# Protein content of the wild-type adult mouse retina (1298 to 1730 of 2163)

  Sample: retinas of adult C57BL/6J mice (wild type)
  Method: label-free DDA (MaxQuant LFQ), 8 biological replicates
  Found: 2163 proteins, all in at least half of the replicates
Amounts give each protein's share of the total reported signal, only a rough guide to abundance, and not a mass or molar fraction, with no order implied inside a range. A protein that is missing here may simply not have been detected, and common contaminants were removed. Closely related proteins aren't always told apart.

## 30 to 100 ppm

| Gene | Protein |
| --- | --- |
| Aarsd1 | Alanyl-tRNA editing protein Aarsd1 |
| Abcb7 | Iron-sulfur clusters transporter ABCB7, mitochondrial |
| Abcf1 | ATP-binding cassette sub-family F member 1 |
| Abhd12 | Lysophosphatidylserine lipase ABHD12 |
| Acaa1a | 3-ketoacyl-CoA thiolase A, peroxisomal |
| Acad8 | Isobutyryl-CoA dehydrogenase, mitochondrial |
| Acadsb | Short/branched chain specific acyl-CoA dehydrogenase, mitochondrial |
| Acadvl | Very long-chain specific acyl-CoA dehydrogenase, mitochondrial |
| Aco1 | Cytoplasmic aconitate hydratase |
| Acot11 | Acyl-coenzyme A thioesterase 11 |
| Acsl1 | Long-chain-fatty-acid--CoA ligase 1 |
| Actr10 | Actin-related protein 10 |
| Acy1 | Aminoacylase-1 |
| Add2 | Beta-adducin |
| Adnp | Activity-dependent neuroprotector homeobox protein |
| Adpgk | ADP-dependent glucokinase |
| Adprs | ADP-ribosylhydrolase ARH3 |
| Adrm1 | Proteasomal ubiquitin receptor ADRM1 |
| Adss1 | Adenylosuccinate synthetase isozyme 1 |
| Agrn | Agrin |
| Ahnak2 |  |
| Ahsa1 | Activator of 90 kDa heat shock protein ATPase homolog 1 |
| Ahsg | Alpha-2-HS-glycoprotein |
| Aip | AH receptor-interacting protein |
| Ak2 | Adenylate kinase 2, mitochondrial |
| Ak3 | GTP:AMP phosphotransferase AK3, mitochondrial |
| Alad | Delta-aminolevulinic acid dehydratase |
| Aldh1l1 | Cytosolic 10-formyltetrahydrofolate dehydrogenase |
| Anxa7 | Annexin A7 |
| Ap1m1 | AP-1 complex subunit mu-1 |
| Ap3m2 | AP-3 complex subunit mu-2 |
| Apoe | Apolipoprotein E |
| Appl1 | DCC-interacting protein 13-alpha |
| Arf6 | ADP-ribosylation factor 6 |
| Arl6ip5 | PRA1 family protein 3 |
| Arpc5l | Actin-related protein 2/3 complex subunit 5-like protein |
| As3mt | Arsenite methyltransferase |
| Asah1 | Acid ceramidase |
| Atad1 | Outer mitochondrial transmembrane helix translocase |
| Ate1 | Arginyl-tRNA--protein transferase 1 |
| Atic | Bifunctional purine biosynthesis protein ATIC |
| Atp6ap1 | V-type proton ATPase subunit S1 |
| Atxn10 | Ataxin-10 |
| Bag6 | Large proline-rich protein BAG6 |
| Bbs1 | BBSome complex member BBS1 |
| Bbs7 | BBSome complex member BBS7 |
| Bcl2l13 | Bcl-2-like protein 13 |
| Bpgm | Bisphosphoglycerate mutase |
| Bud31 | Protein BUD31 homolog |
| Bzw2 | eIF5-mimic protein 1 |
| Cacna2d2 | Voltage-dependent calcium channel subunit alpha-2/delta-2 |
| Camk1d | Calcium/calmodulin-dependent protein kinase type 1D |
| Camk2g | Calcium/calmodulin-dependent protein kinase type II subunit gamma |
| Capn2 | Calpain-2 catalytic subunit |
| Cars1 | Cysteine--tRNA ligase, cytoplasmic |
| Cask | Peripheral plasma membrane protein CASK |
| Casz1 | Zinc finger protein castor homolog 1 |
| Cd44 | CD44 antigen |
| Cdc42ep4 | Cdc42 effector protein 4 |
| Cdc5l | Cell division cycle 5-like protein |
| Cdkn2aip | CDKN2A-interacting protein |
| Ces1c | Carboxylesterase 1C |
| Chchd10 | Coiled-coil-helix-coiled-coil-helix domain containing 10 |
| Chordc1 | Cysteine and histidine-rich domain-containing protein 1 |
| Cisd2 | CDGSH iron-sulfur domain-containing protein 2 |
| Ckap5 | Cytoskeleton-associated protein 5 |
| Ckm | Creatine kinase M-type |
| Clasp2 | CLIP-associating protein 2 |
| Clic1 | Chloride intracellular channel protein 1 |
| Clint1 | Clathrin interactor 1 |
| Cmtr1 | Cap-specific mRNA (nucleoside-2'-O-)-methyltransferase 1 |
| Cnbp | CCHC-type zinc finger nucleic acid binding protein |
| Cnpy2 | Protein canopy homolog 2 |
| Copb1 | Coatomer subunit beta |
| Copb2 | Coatomer subunit beta' |
| Copg1 | Coatomer subunit gamma-1 |
| Cpe | Carboxypeptidase E |
| Cpne6 | Copine-6 |
| Crabp1 | Cellular retinoic acid-binding protein 1 |
| Crip2 | Cysteine-rich protein 2 |
| Csde1 | Cold shock domain-containing protein E1 |
| Cspg5 | Chondroitin sulfate proteoglycan 5 |
| Ctcf | Transcriptional repressor CTCF |
| Ctnna2 | Catenin alpha-2 |
| Cttn | Src substrate cortactin |
| Cutc | Copper homeostasis protein cutC homolog |
| Cyb5a | Cytochrome b5 |
| Cygb | Cytoglobin |
| Dbnl | Drebrin-like protein |
| Dctn3 | Dynactin subunit 3 |
| Dctn4 | Dynactin subunit 4 |
| Dctn6 | Dynactin subunit 6 |
| Ddi2 | Protein DDI1 homolog 2 |
| Ddx21 | Nucleolar RNA helicase 2 |
| Ddx23 | Probable ATP-dependent RNA helicase DDX23 |
| Ddx39a | ATP-dependent RNA helicase DDX39A |
| Ddx42 | ATP-dependent RNA helicase DDX42 |
| Ddx46 | Probable ATP-dependent RNA helicase DDX46 |
| Decr1 | 2,4-dienoyl-CoA reductase [(3E)-enoyl-CoA-producing], mitochondrial |
| Dgke | Diacylglycerol kinase epsilon |
| Dhdh | Trans-1,2-dihydrobenzene-1,2-diol dehydrogenase |
| Dlg1 | Disks large homolog 1 |
| Dnajc11 | DnaJ homolog subfamily C member 11 |
| Dnajc7 | DnaJ homolog subfamily C member 7 |
| Dpf3 | Zinc finger protein DPF3 |
| Dpp3 | Dipeptidyl peptidase 3 |
| Dpp6 | A-type potassium channel modulatory protein DPP6 |
| Dusp3 | Dual specificity protein phosphatase 3 |
| Dync1li2 | Cytoplasmic dynein 1 light intermediate chain 2 |
| Dynlt3 | Dynein light chain Tctex-type 3 |
| Efhd2 | EF-hand domain-containing protein D2 |
| Eif3a | Eukaryotic translation initiation factor 3 subunit A |
| Eif3b | Eukaryotic translation initiation factor 3 subunit B |
| Eif3c | Eukaryotic translation initiation factor 3 subunit C |
| Eif3d | Eukaryotic translation initiation factor 3 subunit D |
| Eif3e | Eukaryotic translation initiation factor 3 subunit E |
| Eif3g | Eukaryotic translation initiation factor 3 subunit G |
| Eif3h | Eukaryotic translation initiation factor 3 subunit H |
| Eif3j1/Eif3j2 | Eukaryotic translation initiation factor 3 subunit J-A |
| Eif3k | Eukaryotic translation initiation factor 3 subunit K |
| Eif3l | Eukaryotic translation initiation factor 3 subunit L |
| Eif4g2 | Eukaryotic translation initiation factor 4 gamma 2 |
| Eif4g3 | Eukaryotic translation initiation factor 4 gamma 3 |
| Elavl4 | ELAV-like protein 4 |
| Emc8 | ER membrane protein complex subunit 8 |
| Epm2aip1 | EPM2A-interacting protein 1 |
| Epn1 | Epsin-1 |
| Eps15l1 | Epidermal growth factor receptor substrate 15-like 1 |
| Ergic1 | Endoplasmic reticulum-Golgi intermediate compartment protein 1 |
| Erp29 | Endoplasmic reticulum resident protein 29 |
| Etfdh | Electron transfer flavoprotein-ubiquinone oxidoreductase, mitochondrial |
| Faf2 | FAS-associated factor 2 |
| Fahd2a | Oxaloacetate tautomerase Fahd2a, mitochondrial |
| Fam120c | Constitutive coactivator of PPAR-gamma-like protein 2 |
| Flna | Filamin-A |
| Fn3krp | Ketosamine-3-kinase |
| Fxr2 | RNA-binding protein FXR2 |
| G3bp1 | Ras GTPase-activating protein-binding protein 1 |
| Gabpa | GA-binding protein alpha chain |
| Gad1 | Glutamate decarboxylase 1 |
| Gad2 | Glutamate decarboxylase 2 |
| Gatad2a | Transcriptional repressor p66 alpha |
| Gde1 | Glycerophosphodiester phosphodiesterase 1 |
| Gdpd1 | Lysophospholipase D GDPD1 |
| Gfus | GDP-L-fucose synthase |
| Gk | Glycerol kinase |
| Glmn | Glomulin |
| Glrx3 | Glutaredoxin-3 |
| Glyr1 | Cytokine-like nuclear factor N-PAC |
| Gm5938 | Predicted gene 5938 |
| Gmps | GMP synthase [glutamine-hydrolyzing] |
| Gna11 | Guanine nucleotide-binding protein subunit alpha-11 |
| Gng12 | Guanine nucleotide-binding protein G(I)/G(S)/G(O) subunit gamma-12 |
| Gnl1 | Guanine nucleotide-binding protein-like 1 |
| Golga2 | Golgin subfamily A member 2 |
| Gpd1l | Glycerol-3-phosphate dehydrogenase 1-like protein |
| Gprin1 | G protein-regulated inducer of neurite outgrowth 1 |
| Gpx1 | Glutathione peroxidase 1 |
| Grb2 | Growth factor receptor-bound protein 2 |
| Gripap1 | GRIP1-associated protein 1 |
| Gsn | Gelsolin |
| Gtf2f1 | General transcription factor IIF subunit 1 |
| Gtpbp1 | GTP-binding protein 1 |
| Guca1b | Guanylyl cyclase-activating protein 2 |
| Gucy1b1 | Guanylate cyclase soluble subunit beta-1 |
| Hcn1 | Potassium/sodium hyperpolarization-activated cyclic nucleotide-gated channel 1 |
| Hdac1 | Histone deacetylase 1 |
| Hint2 | Adenosine 5'-monophosphoramidase HINT2 |
| Hmgcs1 | Hydroxymethylglutaryl-CoA synthase, cytoplasmic |
| Hmox2 | Heme oxygenase 2 |
| Hpx | Hemopexin |
| Hsd17b10 | 3-hydroxyacyl-CoA dehydrogenase type-2 |
| Hsd17b4 | Peroxisomal multifunctional enzyme type 2 |
| Hsd17b8 | (3R)-3-hydroxyacyl-CoA dehydrogenase |
| Hsph1 | Heat shock protein 105 kDa |
| Huwe1 | E3 ubiquitin-protein ligase HUWE1 |
| Iars1 | Isoleucine--tRNA ligase, cytoplasmic |
| Icmt | Protein-S-isoprenylcysteine O-methyltransferase |
| Igkc | Immunoglobulin kappa constant |
| Ik | Protein Red |
| Ilkap | Integrin-linked kinase-associated serine/threonine phosphatase 2C |
| Impact | Protein IMPACT |
| Iqsec1 | IQ motif and SEC7 domain-containing protein 1 |
| Iqsec3 | IQ motif and SEC7 domain-containing protein 3 |
| Isoc1 | Isochorismatase domain-containing protein 1 |
| Isoc2a | Isochorismatase domain-containing protein 2A |
| Ist1 | IST1 homolog |
| Kcnv2 | Potassium voltage-gated channel subfamily V member 2 |
| Kif21a | Kinesin-like protein KIF21A |
| Kif5c | Kinesin heavy chain isoform 5C |
| Klc1 | Kinesin light chain 1 |
| Kpna2 | Importin subunit alpha-1 |
| Kpna3 | Importin subunit alpha-4 |
| Kyat1 | Kynurenine--oxoglutarate transaminase 1 |
| Lancl1 | Glutathione S-transferase LANCL1 |
| Lima1 | LIM domain and actin-binding protein 1 |
| Lonp1 | Lon protease homolog, mitochondrial |
| Lrpap1 | Alpha-2-macroglobulin receptor-associated protein |
| Lrpprc | Leucine-rich PPR motif-containing protein, mitochondrial |
| Lsm2 | U6 snRNA-associated Sm-like protein LSm2 |
| Luc7l | Putative RNA-binding protein Luc7-like 1 |
| M6pr | Cation-dependent mannose-6-phosphate receptor |
| Madd | MAP kinase-activating death domain protein |
| Manf | Mesencephalic astrocyte-derived neurotrophic factor |
| Maoa | Amine oxidase [flavin-containing] A |
| Mapre1 | Microtubule-associated protein RP/EB family member 1 |
| Marchf5 | E3 ubiquitin-protein ligase MARCHF5 |
| Mat2b | Methionine adenosyltransferase 2 subunit beta |
| Mcu | Calcium uniporter protein, mitochondrial |
| Mef2d | Myocyte-specific enhancer factor 2D |
| Memo1 | Protein MEMO1 |
| Metap2 | Methionine aminopeptidase 2 |
| Mff | Mitochondrial fission factor |
| Mfge8 | Lactadherin |
| Mgll | Monoglyceride lipase |
| Micos13 | MICOS complex subunit MIC13 |
| Mpi | Mannose-6-phosphate isomerase |
| Mthfd1 | C-1-tetrahydrofolate synthase, cytoplasmic |
| Mtrex | Exosome RNA helicase MTR4 |
| Mtx1 | Metaxin-1 |
| Myg1 | MYG1 exonuclease |
| Myh14 | Myosin-14 |
| Myh9 | Myosin-9 |
| Nampt | Nicotinamide phosphoribosyltransferase |
| Nans | N-acetylneuraminate-9-phosphate synthase |
| Naxd | ATP-dependent (S)-NAD(P)H-hydrate dehydratase |
| Nbea | Neurobeachin |
| Ncam2 | Neural cell adhesion molecule 2 |
| Ncbp1 | Nuclear cap-binding protein subunit 1 |
| Ncdn | Neurochondrin |
| Ncln | BOS complex subunit NCLN |
| Ncoa5 | Nuclear receptor coactivator 5 |
| Nedd8 | Ubiquitin-like protein NEDD8 |
| Nefm | Neurofilament medium polypeptide |
| Nif3l1 | NIF3-like protein 1 |
| Nit2 | Omega-amidase NIT2 |
| Nlgn2 | Neuroligin-2 |
| Nol3 | Nucleolar protein 3 |
| Nop56 | Nucleolar protein 56 |
| Npl | N-acetylneuraminate lyase |
| Nt5c | 5'(3')-deoxyribonucleotidase, cytosolic type |
| Nucb1 | Nucleobindin-1 |
| Numa1 | Nuclear mitotic apparatus protein 1 |
| Nup93 | Nuclear pore complex protein Nup93 |
| Obp1b | Odorant-binding protein 1b |
| Ogt | UDP-N-acetylglucosamine--peptide N-acetylglucosaminyltransferase 110 kDa subunit |
| Opa3 | Optic atrophy 3 protein homolog |
| Optn | Optineurin |
| Padi2 | Protein-arginine deiminase type-2 |
| Paip1 | Polyadenylate-binding protein-interacting protein 1 |
| Pals2 | Protein PALS2 |
| Pank4 | 4'-phosphopantetheine phosphatase |
| Pc | Pyruvate carboxylase, mitochondrial |
| Pcif1 | mRNA (2'-O-methyladenosine-N(6)-)-methyltransferase |
| Pcmtd2 | Protein-L-isoaspartate O-methyltransferase domain-containing protein 2 |
| Pcyox1 | Prenylcysteine oxidase 1 |
| Pdcd6 | Programmed cell death protein 6 |
| Pdcd6ip | Programmed cell death 6-interacting protein |
| Pde6c | Cone cGMP-specific 3',5'-cyclic phosphodiesterase subunit alpha' |
| Pepd | Xaa-Pro dipeptidase |
| Pex5l | PEX5-related protein |
| Pfdn2 | Prefoldin subunit 2 |
| Pgm3 | Phosphoacetylglucosamine mutase |
| Pin1 | Peptidyl-prolyl cis-trans isomerase NIMA-interacting 1 |
| Pip4k2b | Phosphatidylinositol 5-phosphate 4-kinase type-2 beta |
| Pip4k2c | Phosphatidylinositol 5-phosphate 4-kinase type-2 gamma |
| Pithd1 | PITH domain-containing protein 1 |
| Pitpnb | Phosphatidylinositol transfer protein beta isoform |
| Plrg1 | Pleiotropic regulator 1 |
| Pnp | Purine nucleoside phosphorylase |
| Poldip3 | Polymerase delta-interacting protein 3 |
| Polr2a | DNA-directed RNA polymerase II subunit RPB1 |
| Polr2b | DNA-directed RNA polymerase II subunit RPB2 |
| Ppm1b | Protein phosphatase 1B |
| Ppm1g | Protein phosphatase 1G |
| Ppm1h | Protein phosphatase 1H |
| Ppp1ca | Serine/threonine-protein phosphatase PP1-alpha catalytic subunit |
| Ppp1r11 | E3 ubiquitin-protein ligase PPP1R11 |
| Ppp1r9b | Neurabin-2 |
| Ppp2r5d | Serine/threonine-protein phosphatase 2A 56 kDa regulatory subunit |
| Ppp2r5e | Serine/threonine-protein phosphatase 2A 56 kDa regulatory subunit epsilon isoform |
| Ppp3cb | Serine/threonine-protein phosphatase 2B catalytic subunit beta isoform |
| Ppt1 | Palmitoyl-protein thioesterase 1 |
| Prkacb | cAMP-dependent protein kinase catalytic subunit beta |
| Prkar2b | cAMP-dependent protein kinase type II-beta regulatory subunit |
| Prkce | Protein kinase C epsilon type |
| Prkra | Interferon-inducible double-stranded RNA-dependent protein kinase activator A |
| Prmt5 | Protein arginine N-methyltransferase 5 |
| Prpf4 | U4/U6 small nuclear ribonucleoprotein Prp4 |
| Prpf6 | Pre-mRNA-processing factor 6 |
| Prxl2b | Prostamide/prostaglandin F synthase |
| Psmd12 | 26S proteasome non-ATPase regulatory subunit 12 |
| Psmd14 | 26S proteasome non-ATPase regulatory subunit 14 |
| Psmd9 | 26S proteasome non-ATPase regulatory subunit 9 |
| Psme1 | Proteasome activator complex subunit 1 |
| Qars1 | Glutamine--tRNA ligase |
| Rab5a | Ras-related protein Rab-5A |
| Rab8a | Ras-related protein Rab-8A |
| Rabggta | Geranylgeranyl transferase type-2 subunit alpha |
| Rad21 | Double-strand-break repair protein rad21 homolog |
| Ranbp2 | E3 SUMO-protein ligase RanBP2 |
| Rangap1 | Ran GTPase-activating protein 1 |
| Rap1a | Ras-related protein Rap-1A |
| Rbm25 | RNA-binding protein 25 |
| Rbm3 | RNA-binding protein 3 |
| Rdh11 | Retinol dehydrogenase 11 |
| Rer1 | Protein RER1 |
| Rgs6 | Regulator of G-protein signaling 6 |
| Rheb | GTP-binding protein Rheb |
| Rhob | Rho-related GTP-binding protein RhoB |
| Rmdn3 | Regulator of microtubule dynamics protein 3 |
| Rnmt | mRNA cap guanine-N(7) methyltransferase |
| Rnpep | Aminopeptidase B |
| Rnps1 | RNA-binding protein with serine-rich domain 1 |
| Rock2 | Rho-associated protein kinase 2 |
| Rorb | Nuclear receptor ROR-beta |
| Rpa1 | Replication protein A 70 kDa DNA-binding subunit |
| Rpl13a | Large ribosomal subunit protein uL13 |
| Rpl18 | Large ribosomal subunit protein eL18 |
| Rpl23 | Large ribosomal subunit protein uL14 |
| Rpl27a | Large ribosomal subunit protein uL15 |
| Rpl38 | Large ribosomal subunit protein eL38 |
| Rpl7 | Large ribosomal subunit protein uL30 |
| Rpl8 | Large ribosomal subunit protein uL2 |
| Rps13 | Small ribosomal subunit protein uS15 |
| RtcA | RNA 3'-terminal phosphate cyclase |
| Samd11 | Sterile alpha motif domain-containing protein 11 |
| Sarm1 | NAD(+) hydrolase SARM1 |
| Sart3 | Spliceosome associated factor 3, U4/U6 recycling protein |
| Scgb1b2 | ABPA2 |
| Scly | Selenocysteine lyase |
| Scrn3 | Secernin-3 |
| Sdr39u1 | Epimerase family protein SDR39U1 |
| Sec13 | Protein SEC13 homolog |
| Sec24c | SEC24 homolog C, COPII coat complex component |
| Sec31a | Protein transport protein Sec31A |
| Septin2 | Septin-2 |
| Sf3a2 | Splicing factor 3A subunit 2 |
| Sf3b6 | Splicing factor 3B subunit 6 |
| Sgtb | Small glutamine-rich tetratricopeptide repeat-containing protein beta |
| Sh3bgrl | Adapter Sh3bgrl |
| Slc16a3 | Monocarboxylate transporter 4 |
| Slc27a1 | Long-chain fatty acid transport protein 1 |
| Slc2a3 | Solute carrier family 2, facilitated glucose transporter member 3 |
| Slc30a9 | Proton-coupled zinc antiporter SLC30A9, mitochondrial |
| Slc4a7 | Anion exchange protein |
| Slc7a8 | Large neutral amino acids transporter small subunit 2 |
| Smap1 | Stromal membrane-associated protein 1 |
| Smarca2 | SWI/SNF-related matrix-associated actin-dependent regulator of chromatin subfamily A member 2 |
| Smarcb1 | SWI/SNF-related matrix-associated actin-dependent regulator of chromatin subfamily B member 1 |
| Smarce1 | SWI/SNF-related matrix-associated actin-dependent regulator of chromatin subfamily E member 1 |
| Smim40 | Small integral membrane protein 40 |
| Sms | Spermine synthase |
| Snap47 | Synaptosomal-associated protein 47 |
| Snd1 | Staphylococcal nuclease domain-containing protein 1 |
| Snrpd1 | Small nuclear ribonucleoprotein Sm D1 |
| Snw1 | SNW domain-containing protein 1 |
| Sord | Sorbitol dehydrogenase |
| Spag7 | Sperm-associated antigen 7 |
| Sptb | Spectrin beta chain, erythrocytic |
| Sptbn2 | Spectrin beta chain |
| Srp54 | Signal recognition particle subunit SRP54 |
| Srp72 | Signal recognition particle subunit SRP72 |
| Srpk2 | SRSF protein kinase 2 |
| Srprb | Signal recognition particle receptor subunit beta |
| Srsf11 | Serine and arginine-rich splicing factor 11 |
| Ssrp1 | FACT complex subunit SSRP1 |
| Stag2 | Cohesin subunit SA-2 |
| Stam | Signal transducing adapter molecule 1 |
| Strbp | Spermatid perinuclear RNA-binding protein |
| Syn2 | Synapsin-2 |
| Syne1 | Nesprin-1 |
| Tbca | Tubulin-specific chaperone A |
| Tcerg1 | Transcription elongation regulator 1 |
| Tcof1 | Treacle protein |
| Terf2ip | Telomeric repeat-binding factor 2-interacting protein 1 |
| Tfrc | Transferrin receptor protein 1 |
| Thoc6 | THO complex subunit 6 homolog |
| Thyn1 | Thymocyte nuclear protein 1 |
| Timm50 | Mitochondrial import inner membrane translocase subunit TIM50 |
| Timm8a1 | Mitochondrial import inner membrane translocase subunit Tim8 A |
| Tjp1 | Tight junction protein 1 |
| Tm9sf2 | Transmembrane 9 superfamily member 2 |
| Tmod2 | Tropomodulin-2 |
| Tmx3 | Protein disulfide-isomerase TMX3 |
| Tmx4 | Thioredoxin-related transmembrane protein 4 |
| Tnfaip3 | Tumor necrosis factor alpha-induced protein 3 |
| Tollip | Toll-interacting protein |
| Tom1l2 | TOM1-like protein 2 |
| Top1 | DNA topoisomerase 1 |
| Tpd52l2 | Tumor protein D54 |
| Tpm1 | Tropomyosin alpha-1 chain |
| Tpm4 | Tropomyosin alpha-4 chain |
| Tpp1 | Tripeptidyl-peptidase 1 |
| Tppp3 | Tubulin polymerization-promoting protein family member 3 |
| Tpr | Nucleoprotein TPR |
| Tra2a | Transformer-2 protein homolog alpha |
| Trappc3 | Trafficking protein particle complex subunit 3 |
| Trim2 | Tripartite motif-containing protein 2 |
| Trnt1 | CCA tRNA nucleotidyltransferase 1, mitochondrial |
| Tsfm | Elongation factor Ts, mitochondrial |
| Tsr2 | Pre-rRNA-processing protein TSR2 homolog |
| Ttc8 | Tetratricopeptide repeat protein 8 |
| Ttll12 | Tubulin--tyrosine ligase-like protein 12 |
| Txndc5 | Thioredoxin domain-containing protein 5 |
| Ube2k | Ubiquitin-conjugating enzyme E2 K |
| Ubl5 | Ubiquitin-like protein 5 |
| Ublcp1 | Ubiquitin-like domain-containing CTD phosphatase 1 |
| Ubtf | Nucleolar transcription factor 1 |
| Ubxn1 | UBX domain-containing protein 1 |
| Uchl3/Uchl4 | Ubiquitin carboxyl-terminal hydrolase isozyme L3 |
| Uck1 | Uridine-cytidine kinase 1 |
| Ugp2 | UTP--glucose-1-phosphate uridylyltransferase |
| Usp39 | Ubiquitin carboxyl-terminal hydrolase 39 |
| Usp47 | Ubiquitin carboxyl-terminal hydrolase 47 |
| Usp7 | Ubiquitin carboxyl-terminal hydrolase 7 |
| Usp9x | Ubiquitin carboxyl-terminal hydrolase 9X |
| Vat1 | Synaptic vesicle membrane protein VAT-1 homolog |
| Vbp1 | Prefoldin subunit 3 |
| Vcl | Vinculin |
| Vma22 | Vacuolar ATPase assembly protein VMA22 |
| Vps25 | Vacuolar protein-sorting-associated protein 25 |
| Vps28 | Vacuolar protein sorting-associated protein 28 homolog |
| Wasf3 | Actin-binding protein WASF3 |
| Wbp11 | WW domain-binding protein 11 |
| Wdr37 | WD repeat-containing protein 37 |
| Wdr82 | WD repeat-containing protein 82 |
| Xpnpep1 | Xaa-Pro aminopeptidase 1 |
| Xrn2 | 5'-3' exoribonuclease 2 |
| Ykt6 | Synaptobrevin homolog YKT6 |
| Yy1 | Transcriptional repressor protein YY1 |
| Zfr | Zinc finger RNA-binding protein |
| Zranb2 | Zinc finger Ran-binding domain-containing protein 2 |